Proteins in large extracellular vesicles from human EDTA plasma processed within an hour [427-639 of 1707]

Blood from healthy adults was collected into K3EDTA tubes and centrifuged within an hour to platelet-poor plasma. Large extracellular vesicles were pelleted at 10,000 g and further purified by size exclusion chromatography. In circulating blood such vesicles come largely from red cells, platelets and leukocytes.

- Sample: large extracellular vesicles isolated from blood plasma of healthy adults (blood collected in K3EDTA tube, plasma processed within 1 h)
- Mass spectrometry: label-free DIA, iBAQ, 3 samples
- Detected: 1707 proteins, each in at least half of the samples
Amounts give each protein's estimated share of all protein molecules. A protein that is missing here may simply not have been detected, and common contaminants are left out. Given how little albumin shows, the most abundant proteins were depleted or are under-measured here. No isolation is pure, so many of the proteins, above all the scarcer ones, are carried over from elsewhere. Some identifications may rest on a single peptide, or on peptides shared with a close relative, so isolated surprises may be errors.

427. TMEM109 (Voltage-gated monoatomic cation channel TMEM109) | 88 ppm, known location: nucleus and endoplasmic reticulum
428. EEF1G (Elongation factor 1-gamma) | 87 ppm
429. SACM1L (Phosphatidylinositol-3-phosphatase SAC1) | 86 ppm, known location: endoplasmic reticulum and Golgi
430. VAMP3 (Vesicle-associated membrane protein 3) | 86 ppm, known location: early endosome membrane and recycling endosome membrane
431. CHMP2A (Charged multivesicular body protein 2a) | 86 ppm, known location: late endosome membrane and nucleus
432. PRKCSH (Glucosidase 2 subunit beta) | 85 ppm, known location: endoplasmic reticulum
433. VDAC1 (Non-selective voltage-gated ion channel VDAC1) | 85 ppm, known location: mitochondrion and cell membrane
434. IGLV3-19 (Immunoglobulin lambda variable 3-19) | 84 ppm, known location: secreted and cell membrane
435. RAB5B (Ras-related protein Rab-5B) | 83 ppm, known location: cell membrane and early endosome membrane
436. AK3 (GTP:AMP phosphotransferase AK3, mitochondrial) | 82 ppm, known location: mitochondrion
437. RTN4 (Reticulon-4) | 82 ppm, known location: endoplasmic reticulum and cell membrane
438. SPARC (SPARC) | 82 ppm, known location: secreted and extracellular space
439. SERPINF1 (Pigment epithelium-derived factor) | 81 ppm, known location: secreted and melanosome
440. BCAM (Basal cell adhesion molecule) | 81 ppm, known location: cell membrane
441. IGKV1-17 (Immunoglobulin kappa variable 1-17) | 81 ppm, known location: secreted and cell membrane
442. ANXA7 (Annexin A7) | 81 ppm
443. CRELD1 (Protein disulfide isomerase CRELD1) | 81 ppm, found in 2 of 3, known location: membrane
444. PDIA6 (Protein disulfide-isomerase A6) | 80 ppm, known location: endoplasmic reticulum and cell membrane
445. STIP1 (Stress-induced-phosphoprotein 1) | 80 ppm, known location: cytoplasm and nucleus
446. RAB2A (Ras-related protein Rab-2A) | 79 ppm, known location: endoplasmic reticulum and melanosome
447. PTPRJ (Receptor-type tyrosine-protein phosphatase eta) | 79 ppm, known location: cell membrane and cell projection
448. RAB8A (Ras-related protein Rab-8A) | 78 ppm, known location: cell membrane and Golgi
449. WAS (Actin nucleation-promoting factor WAS) | 78 ppm, known location: cytoplasm and cytoskeleton
450. UGP2 (UTP--glucose-1-phosphate uridylyltransferase) | 78 ppm, known location: cytoplasm
451. BASP1 (Brain acid soluble protein 1) | 76 ppm, known location: cell membrane and cell projection
452. TMED10 (Transmembrane emp24 domain-containing protein 10) | 76 ppm, known location: endoplasmic reticulum and Golgi
453. TUBB3 (Tubulin beta-3 chain) | 75 ppm, known location: cytoplasm and cytoskeleton
454. CHMP6 (Charged multivesicular body protein 6) | 75 ppm, known location: endomembrane system and endosome membrane
455. MAPRE2 (Microtubule-associated protein RP/EB family member 2) | 75 ppm, known location: cytoplasm and cytoskeleton
456. PSMD11 (26S proteasome non-ATPase regulatory subunit 11) | 75 ppm, known location: nucleus and cytoplasm
457. GSTP1 (Glutathione S-transferase P) | 75 ppm, known location: cytoplasm and mitochondrion
458. ECM1 (Extracellular matrix protein 1) | 75 ppm, known location: secreted and extracellular space
459. MYADM (Myeloid-associated differentiation marker) | 75 ppm, known location: membrane
460. IGHV1OR15-1 (Immunoglobulin heavy variable 1/OR15-1 (non-functional)) | 74 ppm
461. IGHV3OR16-12 (Immunoglobulin heavy variable 3/OR16-12 (non-functional)) | 74 ppm
462. HSP90AB1 (Heat shock protein HSP 90-beta) | 74 ppm, known location: cytoplasm and melanosome
463. VDAC2 (Non-selective voltage-gated ion channel VDAC2) | 73 ppm, known location: mitochondrion and membrane
464. SERPIND1 (Heparin cofactor 2) | 73 ppm
465. LGALS3BP (Galectin-3-binding protein) | 73 ppm, known location: secreted and extracellular space
466. LMAN2 (Vesicular integral-membrane protein VIP36) | 72 ppm, known location: endoplasmic reticulum and Golgi
467. IGHV3-13 (Immunoglobulin heavy variable 3-13) | 72 ppm, found in 2 of 3, known location: secreted and cell membrane
468. PROS1 (Vitamin K-dependent protein S) | 72 ppm, known location: secreted
469. AP2M1 (AP-2 complex subunit mu) | 71 ppm, known location: cell membrane and membrane
470. NAP1L4 (Nucleosome assembly protein 1-like 4) | 71 ppm, known location: nucleus and cytoplasm
471. ESAM (Endothelial cell-selective adhesion molecule) | 71 ppm, known location: cell junction and adherens junction
472. ANXA3 (Annexin A3) | 71 ppm
473. STX4 (Syntaxin-4) | 71 ppm, known location: cell membrane and cell projection
474. LY6G6F (Lymphocyte antigen 6 complex locus protein G6f) | 70 ppm, known location: cell membrane
475. ICAM4 (Intercellular adhesion molecule 4) | 70 ppm, known location: cell membrane and secreted
476. AGT (Angiotensinogen) | 70 ppm, known location: secreted
477. CISD2 (CDGSH iron-sulfur domain-containing protein 2) | 69 ppm, known location: endoplasmic reticulum and mitochondrion
478. RDH11 (Retinol dehydrogenase 11) | 68 ppm, known location: endoplasmic reticulum
479. HPRT1 (Hypoxanthine-guanine phosphoribosyltransferase) | 68 ppm, known location: cytoplasm
480. IGLV3-9 (Immunoglobulin lambda variable 3-9) | 68 ppm, known location: secreted and cell membrane
481. EEF1D (Elongation factor 1-delta) | 68 ppm, known location: nucleus
482. GDI1 (Rab GDP dissociation inhibitor alpha) | 67 ppm, known location: cytoplasm and Golgi
483. PSTPIP2 (Proline-serine-threonine phosphatase-interacting protein 2) | 66 ppm, known location: cytoplasm and membrane
484. REEP5 (Receptor expression-enhancing protein 5) | 66 ppm, known location: endoplasmic reticulum and sarcoplasmic reticulum membrane
485. ACLY (ATP-citrate synthase) | 66 ppm, known location: cytoplasm and cytosol
486. IGHV3-35 (Probable non-functional immunoglobulin heavy variable 3-35) | 66 ppm, known location: secreted and cell membrane
487. ATP2B4 (Plasma membrane calcium-transporting ATPase 4) | 66 ppm, known location: cell membrane and cell projection
488. TGFB1 (Transforming growth factor beta-1 proprotein) | 65 ppm, known location: secreted and extracellular space
489. C6 (Complement component C6) | 65 ppm, known location: secreted and target cell membrane
490. ABHD16A (Phosphatidylserine lipase ABHD16A) | 65 ppm, known location: membrane
491. TMED7 (Transmembrane emp24 domain-containing protein 7) | 64 ppm, known location: endoplasmic reticulum and Golgi
492. PON3 (Serum paraoxonase/lactonase 3) | 64 ppm, known location: secreted and extracellular space
493. CTTN (Src substrate cortactin) | 64 ppm, known location: cytoplasm and cytoskeleton
494. PGRMC1 (Membrane-associated progesterone receptor component 1) | 64 ppm, known location: microsome membrane and smooth endoplasmic reticulum membrane
495. STUM (Protein stum homolog) | 64 ppm, known location: membrane
496. CFP (Properdin) | 64 ppm, known location: secreted
497. MFSD2B (Sphingosine-1-phosphate transporter MFSD2B) | 63 ppm, known location: cell membrane
498. RRAS (Ras-related protein R-Ras) | 63 ppm, known location: cell membrane
499. NCL (Nucleolin) | 63 ppm, known location: nucleus and nucleolus
500. SNAP29 (Synaptosomal-associated protein 29) | 62 ppm, known location: cytoplasm and Golgi
501. C10orf67 (Uncharacterized protein C10orf67, mitochondrial) | 62 ppm, known location: mitochondrion
502. CNN2 (Calponin-2) | 62 ppm
503. CLTB (Clathrin light chain B) | 62 ppm, known location: cytoplasmic vesicle membrane and membrane
504. CCT6A (T-complex protein 1 subunit zeta) | 62 ppm, known location: cytoplasm
505. GPD2 (Glycerol-3-phosphate dehydrogenase, mitochondrial) | 62 ppm, known location: mitochondrion
506. GPI (Glucose-6-phosphate isomerase) | 62 ppm, known location: cytoplasm and secreted
507. F12 (Coagulation factor XII) | 60 ppm, known location: secreted
508. SH3BGRL (Adapter SH3BGRL) | 60 ppm, known location: cytoplasm and cytosol
509. TUBB (Tubulin beta chain) | 60 ppm, known location: cytoplasm and cytoskeleton
510. RPN1 (Dolichyl-diphosphooligosaccharide--protein glycosyltransferase subunit 1) | 60 ppm, known location: endoplasmic reticulum and melanosome
511. GNA13 (Guanine nucleotide-binding protein subunit alpha-13) | 59 ppm, known location: cell membrane and melanosome
512. ANXA11 (Annexin A11) | 59 ppm, known location: cytoplasm and melanosome
513. SCAMP2 (Secretory carrier-associated membrane protein 2) | 59 ppm, known location: Golgi and recycling endosome membrane
514. PSMA5 (Proteasome subunit alpha type-5) | 58 ppm, known location: cytoplasm and nucleus
515. SLC43A3 (Equilibrative nucleobase transporter 1) | 58 ppm, known location: basolateral cell membrane
516. PSMB5 (Proteasome subunit beta type-5) | 58 ppm, known location: cytoplasm and nucleus
517. TXN (Thioredoxin) | 58 ppm, known location: nucleus and cytoplasm
518. PSMC1 (26S proteasome regulatory subunit 4) | 58 ppm, known location: cytoplasm and nucleus
519. GOLT1B (Vesicle transport protein GOT1B) | 57 ppm, known location: Golgi
520. FDPS (Farnesyl pyrophosphate synthase) | 57 ppm, known location: cytoplasm
521. GP6 (Platelet glycoprotein VI) | 57 ppm, known location: cell membrane
522. PSMA2 (Proteasome subunit alpha type-2) | 57 ppm, known location: cytoplasm and nucleus
523. DBN1 (Drebrin) | 57 ppm, known location: cytoplasm and cell projection
524. MGST2 (Microsomal glutathione S-transferase 2) | 57 ppm, found in 2 of 3, known location: endoplasmic reticulum and microsome membrane
525. SEMA7A (Semaphorin-7A) | 56 ppm, known location: cell membrane
526. GNAZ (Guanine nucleotide-binding protein G(z) subunit alpha) | 56 ppm, known location: membrane
527. INF2 (Inverted formin-2) | 56 ppm, known location: cytoplasm and perinuclear region
528. PGRMC2 (Membrane-associated progesterone receptor component 2) | 56 ppm, known location: membrane and nucleus
529. KLKB1 (Plasma kallikrein) | 56 ppm, known location: secreted
530. ATP7A (Copper-transporting ATPase 1) | 56 ppm, known location: Golgi and cell membrane
531. GNAS (Guanine nucleotide-binding protein G(s) subunit alpha isoforms XLas) | 55 ppm, known location: cell membrane and apical cell membrane
532. ATP5F1D (ATP synthase F(1) complex subunit delta, mitochondrial) | 55 ppm, known location: mitochondrion
533. CSRP1 (Cysteine and glycine-rich protein 1) | 55 ppm, known location: nucleus
534. CCT3 (T-complex protein 1 subunit gamma) | 55 ppm, known location: cytoplasm
535. RHOA (Transforming protein RhoA) | 55 ppm, known location: cell membrane and cytoplasm
536. SRI (Sorcin) | 54 ppm, known location: cytoplasm and sarcoplasmic reticulum membrane
537. DIAPH1 (Protein diaphanous homolog 1) | 54 ppm, known location: cell membrane and cell projection
538. ABCB6 (ATP-binding cassette sub-family B member 6) | 54 ppm, known location: cell membrane and mitochondrion
539. CD40 (Tumor necrosis factor receptor superfamily member 5) | 54 ppm, known location: cell membrane and secreted
540. C9 (Complement component C9) | 54 ppm, known location: secreted and target cell membrane
541. RUVBL2 (RuvB-like 2) | 54 ppm, known location: nucleus and nucleoplasm
542. ADSL (Adenylosuccinate lyase) | 53 ppm
543. MPDU1 (Mannose-P-dolichol utilization defect 1 protein) | 53 ppm, known location: membrane
544. CS (Citrate synthase, mitochondrial) | 53 ppm, known location: mitochondrion
545. EIF5A (Eukaryotic translation initiation factor 5A-1) | 53 ppm, known location: cytoplasm and nucleus
546. G6PD (Glucose-6-phosphate 1-dehydrogenase) | 53 ppm, known location: cytoplasm and cytosol
547. ERP29 (Endoplasmic reticulum resident protein 29) | 52 ppm, known location: endoplasmic reticulum and melanosome
548. TUBA8 (Tubulin alpha-8 chain) | 52 ppm, known location: cytoplasm and cytoskeleton
549. IGHV3-9 (Immunoglobulin heavy variable 3-9) | 51 ppm, known location: secreted and cell membrane
550. MPO (Myeloperoxidase) | 51 ppm, known location: lysosome
551. NAP1L1 (Nucleosome assembly protein 1-like 1) | 51 ppm, known location: nucleus and melanosome
552. DNM2 (Dynamin-2) | 51 ppm, known location: cytoplasm and cytoskeleton
553. AHCY (Adenosylhomocysteinase) | 51 ppm, known location: cytoplasm and melanosome
554. SH3GL1 (Endophilin-A2) | 50 ppm, known location: cytoplasm and early endosome membrane
555. PSMC3 (26S proteasome regulatory subunit 6A) | 50 ppm, known location: cytoplasm and nucleus
556. GYPA (Glycophorin-A) | 50 ppm, found in 2 of 3, known location: cell membrane
557. SPCS3 (Signal peptidase complex subunit 3) | 50 ppm, known location: endoplasmic reticulum
558. SEPTIN7 (Septin-7) | 49 ppm, known location: cytoplasm and chromosome
559. SELENBP1 (Methanethiol oxidase) | 49 ppm, known location: nucleus and cytoplasm
560. CCT8 (T-complex protein 1 subunit theta) | 49 ppm, known location: cytoplasm and cytoskeleton
561. IGHV1-18 (Immunoglobulin heavy variable 1-18) | 49 ppm, known location: secreted and cell membrane
562. EZR (Ezrin) | 49 ppm, known location: apical cell membrane and cell projection
563. IDH2 (Isocitrate dehydrogenase [NADP], mitochondrial) | 48 ppm, known location: mitochondrion
564. RP2 (Protein XRP2) | 48 ppm, known location: cell membrane and cell projection
565. BPGM (Bisphosphoglycerate mutase) | 48 ppm
566. CD226 (CD226 antigen) | 48 ppm, known location: cell membrane
567. C8G (Complement component C8 gamma chain) | 47 ppm, known location: secreted and target cell membrane
568. LRRFIP2 (Leucine-rich repeat flightless-interacting protein 2) | 47 ppm
569. IGHV3-49 (Immunoglobulin heavy variable 3-49) | 47 ppm, known location: secreted and cell membrane
570. RAB11B (Ras-related protein Rab-11B) | 46 ppm, known location: recycling endosome membrane and cytoplasmic vesicle
571. TMEM190 (Transmembrane protein 190) | 46 ppm, found in 2 of 3, known location: membrane
572. IGHV3-64D (Immunoglobulin heavy variable 3-64D) | 46 ppm, known location: secreted and cell membrane
573. ATP6V0C (V-type proton ATPase 16 kDa proteolipid subunit c) | 46 ppm, known location: cytoplasmic vesicle and clathrin-coated vesicle membrane
574. BLVRA (Biliverdin reductase A) | 46 ppm, known location: cytoplasm and cytosol
575. ANXA1 (Annexin A1) | 46 ppm, known location: nucleus and cytoplasm
576. ARL8B (ADP-ribosylation factor-like protein 8B) | 45 ppm, known location: late endosome membrane and lysosome
577. RUVBL1 (RuvB-like 1) | 45 ppm, known location: nucleus and nucleoplasm
578. C1R (Complement C1r subcomponent) | 45 ppm, known location: secreted and cell surface
579. DBNL (Drebrin-like protein) | 45 ppm, known location: cytoplasm and cytoskeleton
580. GNAI3 (Guanine nucleotide-binding protein G(i) subunit alpha-3) | 45 ppm, known location: cytoplasm and cell membrane
581. STIM1 (Stromal interaction molecule 1) | 44 ppm, known location: cell membrane and endoplasmic reticulum
582. ACHE (Acetylcholinesterase) | 44 ppm, known location: synapse and secreted
583. NHERF2 (Na(+)/H(+) exchange regulatory cofactor NHE-RF2) | 44 ppm, known location: endomembrane system and nucleus
584. NSFL1C (NSFL1 cofactor p47) | 44 ppm, known location: nucleus and Golgi
585. PDIA4 (Protein disulfide-isomerase A4) | 44 ppm, known location: endoplasmic reticulum and melanosome
586. TSPAN9 (Tetraspanin-9) | 44 ppm, known location: membrane
587. LRRC59 (Leucine-rich repeat-containing protein 59) | 43 ppm, known location: microsome membrane and endoplasmic reticulum
588. ALDH1A1 (Aldehyde dehydrogenase 1A1) | 43 ppm, known location: cytoplasm and cytosol
589. PSME1 (Proteasome activator complex subunit 1) | 43 ppm
590. VWF (von Willebrand factor) | 43 ppm, known location: secreted and extracellular space
591. LCP1 (Plastin-2) | 42 ppm, known location: cytoplasm and cytoskeleton
592. ELANE (Neutrophil elastase) | 42 ppm, known location: cytoplasmic vesicle and phagosome
593. DECR1 (2,4-dienoyl-CoA reductase [(3E)-enoyl-CoA-producing], mitochondrial) | 42 ppm, known location: mitochondrion
594. IGLV3-10 (Immunoglobulin lambda variable 3-10) | 42 ppm, known location: secreted and cell membrane
595. TCP1 (T-complex protein 1 subunit alpha) | 42 ppm, known location: cytoplasm and cytosol
596. S100A9 (Protein S100-A9) | 42 ppm, known location: secreted and cytoplasm
597. CAMP (Cathelicidin antimicrobial peptide) | 41 ppm, known location: secreted and vesicle
598. RANBP1 (Ran-specific GTPase-activating protein) | 41 ppm
599. GNG11 (Guanine nucleotide-binding protein G(I)/G(S)/G(O) subunit gamma-11) | 41 ppm, found in 2 of 3, known location: cell membrane
600. LASP1 (LIM and SH3 domain protein 1) | 41 ppm, known location: cytoplasm and cell cortex
601. ALDOC (Fructose-bisphosphate aldolase C) | 41 ppm
602. MYCT1 (Myc target protein 1) | 40 ppm, known location: nucleus
603. RNH1 (Ribonuclease inhibitor) | 40 ppm, known location: cytoplasm and nucleus
604. TMEM123 (Porimin) | 40 ppm, known location: membrane
605. COX5B (Cytochrome c oxidase subunit 5B, mitochondrial) | 40 ppm, found in 2 of 3, known location: mitochondrion
606. C4BPB (C4b-binding protein beta chain) | 40 ppm, known location: secreted
607. MANF (Mesencephalic astrocyte-derived neurotrophic factor) | 40 ppm, known location: secreted and endoplasmic reticulum
608. PSMD6 (26S proteasome non-ATPase regulatory subunit 6) | 40 ppm
609. DNM1L (Dynamin-1-like protein) | 40 ppm, known location: cytoplasm and cytosol
610. PSMC2 (26S proteasome regulatory subunit 7) | 40 ppm, known location: cytoplasm
611. IGKV1-16 (Immunoglobulin kappa variable 1-16) | 40 ppm, found in 2 of 3, known location: secreted and cell membrane
612. SYTL4 (Synaptotagmin-like protein 4) | 40 ppm, known location: membrane and cell membrane
613. CCS (Copper chaperone for superoxide dismutase) | 40 ppm, known location: cytoplasm
614. NCK2 (Cytoplasmic protein NCK2) | 40 ppm, known location: cytoplasm and endoplasmic reticulum
615. PODXL (Podocalyxin) | 39 ppm, known location: apical cell membrane and cell projection
616. ERP44 (Endoplasmic reticulum resident protein 44) | 39 ppm, known location: endoplasmic reticulum
617. LTBP1 (Latent-transforming growth factor beta-binding protein 1) | 39 ppm, known location: secreted and extracellular space
618. TMED9 (Transmembrane emp24 domain-containing protein 9) | 39 ppm, known location: endoplasmic reticulum and Golgi
619. ACTN4 (Alpha-actinin-4) | 39 ppm, known location: nucleus and cytoplasm
620. DLST (Dihydrolipoyllysine-residue succinyltransferase component of 2-oxoglutarate dehydrogenase complex, mitochondrial) | 39 ppm, known location: mitochondrion and nucleus
621. ACTBL2 (Beta-actin-like protein 2) | 39 ppm, found in 2 of 3, known location: cytoplasm and cytoskeleton
622. RGS18 (Regulator of G-protein signaling 18) | 39 ppm, known location: cytoplasm
623. CCT7 (T-complex protein 1 subunit eta) | 39 ppm, known location: cytoplasm
624. HSPA9 (Stress-70 protein, mitochondrial) | 38 ppm, known location: mitochondrion and nucleus
625. EIF4A2 (Eukaryotic initiation factor 4A-II) | 38 ppm
626. RAB1A (Ras-related protein Rab-1A) | 38 ppm, known location: Golgi and endoplasmic reticulum
627. ANK3 (Ankyrin-3) | 38 ppm, known location: cytoplasm and cytoskeleton
628. TJP2 (Tight junction protein 2) | 38 ppm, known location: cell junction and adherens junction
629. CNDP2 (Cytosolic non-specific dipeptidase) | 38 ppm, known location: cytoplasm
630. PEF1 (Peflin) | 38 ppm, found in 2 of 3, known location: cytoplasm and endoplasmic reticulum
631. VAT1 (Synaptic vesicle membrane protein VAT-1 homolog) | 37 ppm, known location: cytoplasm and mitochondrion
632. RPL11 (Large ribosomal subunit protein uL5) | 37 ppm, known location: nucleus and nucleolus
633. EHD1 (EH domain-containing protein 1) | 37 ppm, known location: recycling endosome membrane and early endosome membrane
634. F11 (Coagulation factor XI) | 37 ppm, found in 2 of 3, known location: secreted
635. KPNB1 (Importin subunit beta-1) | 37 ppm, known location: cytoplasm and nucleus
636. ATP5F1C (ATP synthase F(1) complex subunit gamma, mitochondrial) | 37 ppm, known location: mitochondrion
637. CALU (Calumenin) | 37 ppm, known location: endoplasmic reticulum and Golgi
638. LAMTOR4 (Ragulator complex protein LAMTOR4) | 37 ppm, known location: lysosome
639. UBA1 (Ubiquitin-like modifier-activating enzyme 1) | 37 ppm, known location: cytoplasm and mitochondrion